== Canis lupus Nudix hydrolase 9 (NUDT9) [E2RPH0] ==

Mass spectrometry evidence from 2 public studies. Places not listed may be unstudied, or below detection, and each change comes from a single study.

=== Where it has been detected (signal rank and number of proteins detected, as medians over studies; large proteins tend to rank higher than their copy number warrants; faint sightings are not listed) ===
• MDCK cells (Canis lupus familiaris with Influenza A virus): no. 700 of 1300 (1 study)
• SI-6 cells (Canis lupus familiaris with Influenza A virus): no. 740 of 1300 (1 study)
• endothelial colony-forming cells: no. 3300 of 7200 (1 study)